**Proteins in small extracellular vesicles from CHO-K1 suspension cultures during logarithmic growth**

CHO-K1 cells, the Chinese hamster ovary line widely used to make biopharmaceuticals, were grown in suspension in serum-free medium in lab-scale bioreactor batch cultures. During exponential growth, culture broth was cleared of cells and debris, filtered through 0.22 µm, concentrated and ultracentrifuged at 100,000 g to pellet small extracellular vesicles, the fraction that includes exosomes.

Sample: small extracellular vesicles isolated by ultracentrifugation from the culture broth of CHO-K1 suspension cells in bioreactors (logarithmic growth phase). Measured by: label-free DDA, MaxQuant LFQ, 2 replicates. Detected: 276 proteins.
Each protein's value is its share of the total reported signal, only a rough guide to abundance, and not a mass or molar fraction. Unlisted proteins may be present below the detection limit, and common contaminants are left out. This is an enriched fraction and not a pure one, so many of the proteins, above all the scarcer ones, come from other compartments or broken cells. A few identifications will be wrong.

rank	gene	protein	amount (ppm)
1	Clu	Clusterin	89000
2	I79_004757	Complement C1q tumor necrosis factor-related protein 1	85000
3	H671_2g5666	Collagen alpha-1(III) chain-like isoform 2	57000
4	I79_010495	Basement membrane-specific heparan sulfate proteoglycan core protein	53000
5	Pxdn	Peroxidasin	48000
6	H671_2g5665	Collagen alpha-2(V) chain	39000
7	LOC100752904	H1.2 linker histone, cluster member	34000
8	Pcolce	Procollagen C-endopeptidase enhancer 1	33000
9	Lama5	Laminin subunit alpha-5	30000
10	Emilin1	EMILIN-1	29000
11	Gpc1		24000
12	LOC100757539	Histone H2A	23000
13	I79_017372	Fibronectin	19000
14	I79_022098	Ferritin	17000
15	Tinagl1	Tubulointerstitial nephritis antigen-like	16000
16	Lamb1		14000
17	I79_020974	Serine protease HTRA1	13000
18	Col12a1	Collagen alpha-1(XII) chain	13000
19	Aldoa	Fructose-bisphosphate aldolase	12000
20	HSPA5	Endoplasmic reticulum chaperone BiP	11000
21	Tkt	Transketolase	11000
22	Hspa8		10000
23	Anxa1	Annexin	9700
24	Ptgfrn		9400
25	I79_017410	Prosaposin	8300
26	Itgb1	Integrin beta	7600
27	Ccdc80	Coiled-coil domain-containing protein 80	6500
28	I79_003599	Chondroitin sulfate proteoglycan 4	6500
29	C1r	Complement C1r subcomponent	6300
30	I79_018113	Nidogen-1	6100
31	I79_003745	Beta-2-microglobulin	5700
32	I79_009191	Basigin	5300
33	Hist2h3b	Histone H3	5200
34	Mthfd1	C-1-tetrahydrofolate synthase, cytoplasmic	5000
35	Cct3	T-complex protein 1 subunit gamma	5000
36	H671_1g2886	High mobility group protein B1	4600
37	Cct5	T-complex protein 1 subunit epsilon	4300
38	Pdcd6ip		4100
39	Lpl	Lipoprotein lipase	4000
40	I79_000007	Inter-alpha-trypsin inhibitor heavy chain H5	3900
41	Adgrg1	Adhesion G-protein coupled receptor G1	3900
42	PAICS	Bifunctional phosphoribosylaminoimidazole carboxylase/phosphoribosylaminoimidazole succinocarboxamide synthetase	3800
43	Sema3b	Semaphorin-3B	3700
44	I79_015301	Nidogen-1	3700
45	I79_009544	Laminin subunit gamma-1	3600
46	Rdx	Radixin	3500
47	I79_007487	Charged multivesicular body protein 4b	3400
48	Sema3e	Sema domain, immunoglobulin domain (Ig), short basic domain, secreted, (semaphorin) 3E	3200
49	I79_008227	Complement C3	3100
50	Kif23	Kinesin-like protein	3000
51	H671_4g13227	Heat shock protein Hsp20 containing protein	3000
52	Atp1a1		3000
53	I79_008649	T-complex protein 1 subunit delta	3000
54	C1qtnf5	C1q and tumor necrosis factor related protein 5	3000
55	Cfl1	Cofilin 1, non-muscle	2900
56	Bmp1	Metalloendopeptidase	2800
57	Fasn	Fatty acid synthase	2800
58	I79_024197	Lactadherin	2700
59	I79_023340	Amino acid transporter heavy chain SLC3A2	2700
60	Grn	Progranulin	2700
61	I79_022400	Nucleolin	2500
62	Cct2	T-complex protein 1 subunit beta	2400
63	ICAM1	Intercellular adhesion molecule 1	2200
64	Lgals1	Galectin	2200
65	I79_018001	A disintegrin and metalloproteinase with thrombospondin motifs 1	2200
66	ctsz	Cathepsin Z	2200
67	I79_011363	High mobility group protein B2	2200
68	Mmp9	Matrix metalloproteinase-9	2100
69	Racgap1	Rac GTPase-activating protein 1	2100
70	I79_021326	Lactadherin	2000
71	Serpinh1		2000
72	C1s	Calcium-dependent serine proteinase	2000
73	I79_007707	Retinoic acid receptor responder protein 2	2000
74	Mvp		1900
75	I79_023445	6-phosphogluconate dehydrogenase, decarboxylating	1900
76	H671_1g1206	Olfactomedin-like protein 3	1800
77	Cdc42	Cell division control protein 42 homolog	1800
78	I79_007438	Follistatin-related protein 1	1800
79	Tagln2	Transgelin	1800
80	Flnb	Filamin, beta	1700
81	Uba1	Ubiquitin-like modifier-activating enzyme 1	1700
82	Timp2		1700
83	I79_020676	phosphopyruvate hydratase	1700
84	Ezr		1700
85	I79_026091	Pigment epithelium-derived factor	1600
86	I79_006244	Galectin	1600
87	LOC100760000	Acetyl-CoA acetyltransferase, cytosolic	1600
88	S100a11	Protein S100	1500
89	H671_2g5970	Myosin-9	1500
90	H2afv	Histone H2A	1500
91	Stip1		1500
92	H671_1g2241	Decorin	1500
93	Pcbp1	Poly(rC)-binding protein 1	1400
94	H671_1g1045	Semaphorin-3C	1400
95	I79_009786	T-complex protein 1 subunit alpha	1400
96	Slc7a5	Large neutral amino acids transporter small subunit 1	1400
97	I79_018157	Glutathione S-transferase	1400
98	Alcam	CD166 antigen	1400
99	Galnt2	Polypeptide N-acetylgalactosaminyltransferase	1400
100	Eif3c		1300
101	I79_015800	Beta-hexosaminidase	1300
102	Igfbp4	Insulin-like growth factor-binding protein 4	1300
103	Aars	Alanine--tRNA ligase, cytoplasmic	1300
104	I79_015397	DNA topoisomerase I	1300
105	Ywhab		1300
106	I79_022062	Out at first protein homolog	1300
107	Timp1	Metalloproteinase inhibitor 1	1200
108	I79_018721	Elongation factor 1-delta	1200
109	H671_1g3972	Bone marrow stromal antigen 2	1200
110	Clic1	Chloride intracellular channel protein	1200
111	Mapre1		1200
112	Aga	N(4)-(Beta-N-acetylglucosaminyl)-L-asparaginase	1200
113	Epb41l2	Band 4.1-like protein 2	1100
114	Ctsd	Cathepsin D	1100
115	Nucb1	Nucleobindin-1	1100
116	Gng12	Guanine nucleotide-binding protein subunit gamma	1100
117	H671_4g12093	Large ribosomal subunit protein eL29	1100
118	Rpl6	60S ribosomal protein L6	1000
119	Rps3a1	40S ribosomal protein S3a	1000
120	Loxl3		1000
121	Gdi2	Rab GDP dissociation inhibitor	1000
122	Rps27	40S ribosomal protein S27	1000
123	Atic	Bifunctional purine biosynthesis protein ATIC	980
124	Rpl23a		940
125	I79_016198	Collagen alpha-5(IV) chain	930
126	Ctsb	Cathepsin B	920
127	Rplp0		910
128	Cap1	Adenylyl cyclase-associated protein	890
129	Ppib	Peptidyl-prolyl cis-trans isomerase	860
130	H671_1g1046	Semaphorin-3C	850
131	I79_006834	Collagen alpha-1(VI) chain	840
132	I79_009100	Latent-transforming growth factor beta-binding protein 1	830
133	Eef1b2		830
134	I79_023615	Procollagen-lysine,2-oxoglutarate 5-dioxygenase 1	810
135	I79_020269	EGF-containing fibulin-like extracellular matrix protein 1	790
136	Rap1b	small monomeric GTPase	790
137	Sdc4	Syndecan	760
138	Cat	Catalase	760
139	I79_002954	Peroxiredoxin-1	740
140	Col16a1		730
141	I79_010564	Microtubule-associated protein 1B	730
142	Thbs3	Thrombospondin-3	690
143	H671_2g7362	Golgi-associated plant pathogenesis-related protein 1	670
144	Nsfl1c	NSFL1 cofactor p47	670
145	Hsp90b1	Endoplasmin	640
146	Lipa	Lipase	630
147	Tpm3		630
148	Tgm2	Protein-glutamine gamma-glutamyltransferase 2	630
149	I79_018184	Agrin	600
150	Gnb1	Guanine nucleotide binding protein (G protein), beta 1	590
151	Adh5	S-(hydroxymethyl)glutathione dehydrogenase	590
152	Cdc37	Hsp90 co-chaperone Cdc37	580
153	Mdh1	Malate dehydrogenase	580
154	Mmp19	Matrix metalloproteinase-19	580
155	Pa2g4	Proliferation-associated protein 2G4	570
156	Ldha	L-lactate dehydrogenase	570
157	Tspan6	Tetraspanin	540
158	Clta		530
159	Pdlim1	PDZ and LIM domain 1 (elfin)	520
160	Bag3	BAG family molecular chaperone regulator 3	510
161	Rps19		480
162	Cndp2	Cytosolic non-specific dipeptidase	470
163	Vegfc	Vascular endothelial growth factor C	460
164	Pebp1	Phosphatidylethanolamine-binding protein 1	460
165	I79_017852	Small ribosomal subunit protein uS4	460
166	I79_010093	Tissue-type plasminogen activator	450
167	I79_005430	Alpha-mannosidase	440
168	Pls3		420
169	Gaa	Lysosomal alpha-glucosidase	420
170	Phgdh	D-3-phosphoglycerate dehydrogenase	410
171	Rpl23	Large ribosomal subunit protein uL14	410
172	Fat1	FAT atypical cadherin 1	410
173	Ugp2		400
174	Rpsa		400
175	I79_012448	Triosephosphate isomerase	400
176	Rpl11	Large ribosomal subunit protein uL5	400
177	Cd81	Tetraspanin	390
178	Park7	protein deglycase	390
179	I79_000174	Disintegrin and metalloproteinase domain-containing protein 10	390
180	I79_024849	26S proteasome non-ATPase regulatory subunit 5	380
181	Itga5	Integrin alpha-5	370
182	Vbp1	Prefoldin subunit 3	360
183	Hnrnpd		350
184	Impdh2	Inosine-5-monophosphate dehydrogenase	340
185	P4ha1		340
186	Eef2		340
187	I79_000753	Sodium/potassium-transporting ATPase subunit beta	330
188	I79_021722	Tripeptidyl-peptidase 1	330
189	Anxa6	Annexin	320
190	Rtcb	tRNA-splicing ligase RtcB homolog	320
191	Pfkl		310
192	Erp29	Endoplasmic reticulum resident protein 29	310
193	Usp5	Ubiquitin carboxyl-terminal hydrolase	300
194	Dpysl2	Dihydropyrimidinase-related protein 2	300
195	H671_8g19557	Protein disulfide-isomerase	300
196	Abce1	ATP-binding cassette sub-family E member 1	290
197	Pam	Peptidyl-glycine alpha-amidating monooxygenase B	280
198	I79_013440	Calcitonin gene-related peptide type 1 receptor	280
199	Calu		270
200	Hgs	Hepatocyte growth factor-regulated tyrosine kinase substrate	270
201	LOC100768693	Cathepsin L	260
202	I79_011286	Microtubule-associated protein	260
203	I79_013464	182 kDa tankyrase-1-binding protein	250
204	Slc9a3r1	Na(+)/H(+) exchange regulatory cofactor NHE-RF	240
205	Vta1	Vacuolar protein sorting-associated protein VTA1 homolog	240
206	Arhgdia	Rho GDP-dissociation inhibitor 1	240
207	I79_005529	Band 4.1-like protein 5	240
208	Srpx		240
209	I79_021290	Septin	240
210	Myh10	Myosin-10	230
211	I79_009616	Prelamin-A/C	230
212	Dag1		230
213	Naga	Alpha-galactosidase	220
214	Eif2s3x		220
215	Mif	Macrophage migration inhibitory factor	220
216	Tpm4	Tropomyosin alpha-1 chain-like protein	210
217	Pdia3	Protein disulfide-isomerase	210
218	Rab35		210
219	Adrm1	Proteasomal ubiquitin receptor ADRM1	200
220	Cad		190
221	Slc44a2	Choline transporter-like protein	190
222	I79_008220	Far upstream element-binding protein 2	190
223	H671_2g5605	Brain acid soluble protein 1	190
224	Lgals3bp	Galectin-3-binding protein	190
225	Rnh1	Ribonuclease inhibitor	190
226	Scpep1	Carboxypeptidase	180
227	Psmd2	26S proteasome non-ATPase regulatory subunit 2	180
228	I79_000779	T-complex protein 1 subunit theta	180
229	H671_4g11939	procollagen-lysine 5-dioxygenase	180
230	H671_1g3330	Tubulin beta chain	170
231	Ralb		170
232	Asah1	Acid ceramidase	170
233	I79_000575	Renin receptor	170
234	I79_007296	Plasminogen activator inhibitor 1	160
235	Sparc		160
236	I79_009555	Glutamine synthetase	160
237	Gng10	Guanine nucleotide-binding protein subunit gamma	160
238	Aifm1	Apoptosis-inducing factor 1, mitochondrial	150
239	H671_4g13294	Collagen alpha-1(VII) chain	150
240	Akr1b1	aldose reductase	150
241	G6pdx	Glucose-6-phosphate 1-dehydrogenase	150
242	Myo18a		140
243	Actn1		130
244	H671_1g2904	Cytosol aminopeptidase	130
245	Dnpep	Aspartyl aminopeptidase	130
246	H671_3g8716	60S ribosomal protein L13	130
247	I79_012882	Macrophage-capping protein	130
248	Rpl3	Large ribosomal subunit protein uL3	130
249	Efemp2		130
250	Sord	Sorbitol dehydrogenase	120
251	Actr1a	ARP1 actin-related protein 1A, centractin alpha	120
252	Vps28	Vacuolar protein sorting-associated protein 28 homolog	110
253	Cops8	COP9 signalosome complex subunit 8	100
254	I79_016187	Nuclear migration protein nudC	96
255	I79_002708	Phosphoribosylformylglycinamidine synthase	95
256	H671_1g1302	Spectrin beta chain, brain 1 isoform 1	93
257	Vps4a	vesicle-fusing ATPase	92
258	H671_5g13885	Cytoplasmic dynein 1 heavy chain 1-like protein	90
259	Pfdn2	Prefoldin subunit 2	89
260	I79_000086	Bifunctional glutamate/proline--tRNA ligase	89
261	H671_1g3484	Zyxin	87
262	H671_4g12518	Out at first protein homolog	83
263	I79_021945	Pre-mRNA-processing factor 19	81
264	Iars1	Isoleucine--tRNA ligase, cytoplasmic	76
265	I79_017750	Plexin-B2	61
266	I79_014182	Myosin-Ic	60
267	Kars1	Lysine--tRNA ligase	59
268	Rnpep		55
269	Smpd1	Sphingomyelin phosphodiesterase	55
270	I79_011006	Small ribosomal subunit protein RACK1	55
271	Sec24c	Protein transport protein Sec24C	52
272	I79_000763	Procollagen C-endopeptidase enhancer 2	48
273	I79_007989	Farnesyl pyrophosphate synthase	39
274	I79_024527	Pigment epithelium-derived factor	27
275	Vim	Vimentin	24
276	H671_4g13398	Vitamin K-dependent protein S	19

Secreted and basement-membrane proteins lead the list: clusterin, perlecan, peroxidasin, laminin alpha-5 and beta-1, nidogen and several collagens. The ESCRT-associated proteins ALIX (Pdcd6ip) and CHMP4b, typical of exosome biogenesis, are present at lower levels. Ultracentrifugation pellets also collect extracellular matrix and protein aggregates, so not every protein here is necessarily vesicle cargo.